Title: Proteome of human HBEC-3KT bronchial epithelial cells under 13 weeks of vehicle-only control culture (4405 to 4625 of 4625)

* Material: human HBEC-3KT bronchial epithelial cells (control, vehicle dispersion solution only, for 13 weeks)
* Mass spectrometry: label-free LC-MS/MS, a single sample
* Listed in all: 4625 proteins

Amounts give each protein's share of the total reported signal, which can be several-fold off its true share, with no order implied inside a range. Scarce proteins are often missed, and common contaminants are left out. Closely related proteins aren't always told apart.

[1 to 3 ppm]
* Malonate--CoA ligase ACSF3, mitochondrial (ACSF3)
* Actin-related protein 8 (ACTR8)
* Actin filament-associated protein 1 (AFAP1)
* Actin filament-associated protein 1-like 1 (AFAP1L1)
* Aftiphilin (AFTPH)
* Delta-aminolevulinic acid dehydratase (ALAD)
* Amyloid beta precursor protein binding family B member 2 (APBB2)
* Arf-GAP with Rho-GAP domain, ANK repeat and PH domain-containing protein 3 (ARAP3)
* Cotranscriptional regulator ARB2A (ARB2A)
* Serine-protein kinase ATM (ATM)
* Transcription regulator protein BACH1 (BACH1)
* BMP-2-inducible protein kinase (BMP2K)
* BLOC-1-related complex subunit 6 (BORCS6)
* Integrator complex assembly factor BRAT1 (BRAT1)
* CDK2-associated and cullin domain-containing protein 1 (CACUL1)
* Calcium/calmodulin-dependent protein kinase type II subunit gamma (CAMK2G)
* Calpain-15 (CAPN15)
* Mitochondrial potassium channel (CCDC51)
* Coiled-coil domain-containing protein 93 (CCDC93)
* Cyclin-H (CCNH)
* Lymphocyte function-associated antigen 3 (CD58)
* Cyclin-dependent kinase 18 (CDK18)
* Mitochondrial tRNA methylthiotransferase CDK5RAP1 (CDK5RAP1)
* Phosphatidate cytidylyltransferase 1 (CDS1)
* Chromosome alignment-maintaining phosphoprotein 1 (CHAMP1)
* Chromodomain-helicase-DNA-binding protein 3 (CHD3)
* Collagen alpha-1(XVIII) chain (COL18A1)
* Ubiquinone biosynthesis monooxygenase COQ6, mitochondrial (COQ6)
* Protein CUSTOS (CUSTOS)
* Putative pre-mRNA-splicing factor ATP-dependent RNA helicase DHX32 (DHX32)
* Disks large-associated protein 1 (DLGAP1)
* DnaJ homolog subfamily C member 1 (DNAJC1)
* DnaJ homolog subfamily C member 21 (DNAJC21)
* Dysbindin (DTNBP1)
* tRNA-dihydrouridine(47) synthase [NAD(P)(+)]-like (DUS3L)
* EH domain-binding protein 1 (EHBP1)
* Histone-lysine N-methyltransferase EHMT1 (EHMT1)
* ETS-related transcription factor Elf-2 (ELF2)
* Ephrin type-B receptor 2 (EPHB2)
* Splicing factor ESS-2 homolog (ESS2)
* Protein FAM136A (FAM136A)
* Protein FAM83D (FAM83D)
* F-box only protein 30 (FBXO30)
* F-box only protein 44 (FBXO44/FBXO6)
* F-box/WD repeat-containing protein 11 (FBXW11/BTRC)
* Ferrochelatase, mitochondrial (FECH)
* Peptidyl-prolyl cis-trans isomerase FKBP1B (FKBP1B)
* Formin-binding protein 1-like (FNBP1L)
* Forkhead box protein K2 (FOXK2)
* N-acetylgalactosamine-6-sulfatase (GALNS)
* GRIP and coiled-coil domain-containing protein 1 (GCC1)
* Gem-associated protein 8 (GEMIN8)
* Geranylgeranyl pyrophosphate synthase (GGPS1)
* Growth hormone-inducible transmembrane protein (GHITM)
* DNA replication complex GINS protein SLD5 (GINS4)
* EKC/KEOPS complex subunit GON7 (GON7)
* GPN-loop GTPase 3 (GPN3)
* Growth factor receptor-bound protein 7 (GRB7)
* General transcription factor IIH subunit 2-like protein (GTF2H2C/GTF2H2)
* CRAL-TRIO domain-containing protein (H7C417)
* High mobility group protein HMGI-C (HMGA2)
* Hormonally up-regulated neu tumor-associated kinase (HUNK)
* Iron-sulfur cluster assembly factor IBA57, mitochondrial (IBA57)
* Intermediate filament family orphan 2 (IFFO2)
* Immunoglobulin superfamily member 3 (IGSF3)
* BTB/POZ domain-containing protein KCTD3 (KCTD3)
* Lysine-specific demethylase 2A (KDM2A)
* Lysine-specific demethylase 6B (KDM6B)
* Protein KHNYN (KHNYN)
* Uncharacterized protein KIAA0930 (KIAA0930)
* La-related protein 1B (LARP1B)
* LIM domain-binding protein 2 (LDB2)
* Microtubule-associated serine/threonine-protein kinase 4 (MAST4)
* Methyl-CpG-binding domain protein 1 (MBD1)
* Mediator of RNA polymerase II transcription subunit 4 (MED4)
* RNA N(6)-adenosine-methyltransferase METTL16 (METTL16)
* Methylated-DNA--protein-cysteine methyltransferase (MGMT)
* Muskelin (MKLN1)
* Molybdenum cofactor sulfurase (MOCOS)
* Molybdopterin synthase catalytic subunit (MOCS2)
* Large ribosomal subunit protein bL32m (MRPL32)
* Myotubularin (MTM1)
* E3 ubiquitin-protein ligase MYCBP2 (MYCBP2)
* Na(+)/H(+) exchange regulatory cofactor NHE-RF2 (NHERF2)
* Nipped-B-like protein (NIPBL)
* NF-kappa-B inhibitor-interacting Ras-like protein 2 (NKIRAS2)
* Nucleolar MIF4G domain-containing protein 1 (NOM1)
* Protein OS-9 (OS9)
* Phosphoprotein associated with glycosphingolipid-enriched microdomains 1 (PAG1)
* Membrane progestin receptor alpha (PAQR7)
* Poly [ADP-ribose] polymerase 2 (PARP2)
* InaD-like protein (PATJ)
* PAX3- and PAX7-binding protein 1 (PAXBP1)
* Period circadian protein homolog 1 (PER1)
* Geranylgeranyl transferase type-1 subunit beta (PGGT1B)
* Probable thioesterase PNKD (PNKD)
* DNA-directed RNA polymerase III subunit RPC6 (POLR3F)
* Phosphopantothenoylcysteine decarboxylase (PPCDC)
* Protein phosphatase 1B (PPM1B)
* Protein phosphatase 1 regulatory subunit 21 (PPP1R21)
* Prolyl endopeptidase-like (PREPL)
* Tyrosine-protein phosphatase non-receptor type 6 (PTPN6)
* Rab5 GDP/GTP exchange factor (RABGEF1/KCTD7)
* E3 ubiquitin-protein ligase RAD18 (RAD18)
* DNA repair protein RAD51 homolog 1 (RAD51)
* Retinoblastoma-like protein 1 (RBL1)
* RAB11-binding protein RELCH (RELCH)
* E3 ubiquitin-protein ligase RING1 (RING1)
* Roundabout homolog 1 (ROBO1)
* RUN and FYVE domain-containing protein 2 (RUFY2)
* RING1 and YY1-binding protein (RYBP)
* Thioredoxin reductase-like selenoprotein T (SELENOT)
* Serine/threonine-protein kinase SIK3 (SIK3)
* Mitochondrial dicarboxylate carrier (SLC25A10)
* Sperm-associated antigen 1 (SPAG1)
* Msx2-interacting protein (SPEN)
* Protein phosphatase Slingshot homolog 2 (SSH2)
* StAR-related lipid transfer protein 5 (STARD5)
* Synaptotagmin-like protein 1 (SYTL1)
* Transgelin-3 (TAGLN3)
* Transcription elongation factor A protein-like 4 (TCEAL4)
* T-complex protein 11-like protein 1 (TCP11L1)
* Transcription factor AP-4 (TFAP4)
* Transcription factor Dp-1 (TFDP1)
* Acyl-coenzyme A thioesterase THEM4 (THEM4)
* Transmembrane 7 superfamily member 3 (TM7SF3)
* Transmembrane protein 201 (TMEM201)
* DNA topoisomerase 3-beta-1 (TOP3B)
* TRAF-type zinc finger domain-containing protein 1 (TRAFD1)
* Three-prime repair exonuclease 1 (TREX1)
* E3 ubiquitin-protein ligase TRIM22 (TRIM22)
* tRNA (uracil-5-)-methyltransferase homolog A (TRMT2A)
* Pre-rRNA-processing protein TSR2 homolog (TSR2)
* U5 small nuclear ribonucleoprotein TSSC4 (TSSC4)
* Gamma-tubulin complex component 4 (TUBGCP4)
* Ubiquitin-conjugating enzyme E2 Q1 (UBE2Q1)
* Ubiquitin carboxyl-terminal hydrolase 36 (USP36)
* Spermatogenesis-defective protein 39 homolog (VIPAS39)
* WD repeat-containing protein 41 (WDR41)
* WD repeat domain phosphoinositide-interacting protein 2 (WIPI2)
* Protein archease (ZBTB8OS)
* Zinc finger CCCH domain-containing protein 13 (ZC3H13)
* Zinc finger protein 217 (ZNF217)
* Zinc finger protein 512 (ZNF512)
* Zinc finger protein 512B (ZNF512B)
* NFX1-type zinc finger-containing protein 1 (ZNFX1)

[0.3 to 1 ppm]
* Actin-binding LIM protein 3 (ABLIM3)
* Active breakpoint cluster region-related protein (ABR)
* A-kinase anchor protein 17A (AKAP17A)
* Serine/threonine-protein phosphatase 6 regulatory ankyrin repeat subunit C (ANKRD52)
* AP-5 complex subunit zeta-1 (AP5Z1)
* Rho guanine nucleotide exchange factor 40 (ARHGEF40)
* Cyclic AMP-dependent transcription factor ATF-7 (ATF7)
* Polyamine-transporting ATPase 13A3 (ATP13A3)
* Caspase recruitment domain-containing protein 6 (CARD6)
* Centromere protein H (CENPH)
* Centrosomal protein of 41 kDa (CEP41)
* Charged multivesicular body protein 1b (CHMP1B)
* Charged multivesicular body protein 2b (CHMP2B)
* Cytoskeleton-associated protein 2-like (CKAP2L)
* Coordinator of PRMT5 and differentiation stimulator (COPRS)
* Elongin-A (ELOA)
* Band 4.1-like protein 1 (EPB41L1)
* Band 4.1-like protein 5 (EPB41L5/EPB41L4B)
* Exocyst complex component 6 (EXOC6)
* F-box only protein 11 (FBXO11)
* F-box only protein 28 (FBXO28)
* F-box only protein 38 (FBXO38)
* Glycerophosphocholine phosphodiesterase GPCPD1 (GPCPD1)
* GrpE protein homolog 2, mitochondrial (GRPEL2)
* HAUS augmin-like complex subunit 5 (HAUS5)
* Non-histone chromosomal protein HMG-17 (HMGN2)
* Interleukin-1 receptor-associated kinase 4 (IRAK4)
* DNA/RNA-binding protein KIN17 (KIN)
* LysM and putative peptidoglycan-binding domain-containing protein 3 (LYSMD3)
* Mediator of RNA polymerase II transcription subunit 8 (MED8)
* Metallothionein-1X (MT1X)
* Metal-response element-binding transcription factor 2 (MTF2)
* SOSS complex subunit B1 (NABP2)
* Non-homologous end-joining factor 1 (NHEJ1)
* Mineralocorticoid receptor (NR3C2)
* Histone-lysine N-methyltransferase NSD3 (NSD3)
* Oxysterol-binding protein-related protein 1 (OSBPL1A)
* [Pyruvate dehydrogenase (acetyl-transferring)] kinase isozyme 1, mitochondrial (PDK1)
* [Pyruvate dehydrogenase [acetyl-transferring]]-phosphatase 1, mitochondrial (PDP1)
* Peroxisomal targeting signal 1 receptor (PEX5)
* Phosphatase and actin regulator 2 (PHACTR2)
* Polyisoprenoid diphosphate/phosphate phosphohydrolase PLPP6 (PLPP6)
* Probable arginine--tRNA ligase, mitochondrial (RARS2)
* RIB43A-like with coiled-coils protein 2 (RIBC2)
* Zinc finger protein Rlf (RLF)
* E3 ubiquitin-protein ligase RNF31 (RNF31)
* Putative RNA polymerase II subunit B1 CTD phosphatase RPAP2 (RPAP2)
* RNA polymerase-associated protein RTF1 homolog (RTF1)
* Secernin-3 (SCRN3)
* Histone-lysine N-methyltransferase SETDB1 (SETDB1)
* Zinc transporter ZIP10 (SLC39A10)
* Antileukoproteinase (SLPI)
* Serine/threonine-protein kinase 38-like (STK38L)
* TBC1 domain family member 8B (TBC1D8B)
* TIMELESS-interacting protein (TIPIN)
* Tumor necrosis factor receptor superfamily member 10A (TNFRSF10A)
* Tetraspanin-14 (TSPAN14)
* Terminal uridylyltransferase 7 (TUT7)
* Ubiquitin-associated protein 1 (UBAP1)
* Ubiquitin-conjugating enzyme E2 J1 (UBE2J1)
* Ubiquitin-like protein 7 (UBL7)
* Up-regulator of cell proliferation (URGCP)
* Vacuolar protein sorting-associated protein 26C (VPS26C)
* WD repeat and FYVE domain-containing protein 2 (WDFY2)
* Bifunctional 3'-5' exonuclease/ATP-dependent helicase WRN (WRN)
* Palmitoyltransferase ZDHHC5 (ZDHHC5)

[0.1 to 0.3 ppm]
* Inositol hexakisphosphate kinase 1 (IP6K1)
* Transcriptional repressor NF-X1 (NFX1)
* Receptor-type tyrosine-protein phosphatase alpha (PTPRA)
* Roquin-2 (RC3H2)
* Sulfotransferase 2B1 (SULT2B1)
* Thioredoxin domain-containing protein 15 (TXNDC15)
* Ubiquitin-like protein 5 (UBL5)

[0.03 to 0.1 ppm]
* Chloride channel CLIC-like protein 1 (CLCC1)
* Acidic amino acid decarboxylase GADL1 (GADL1)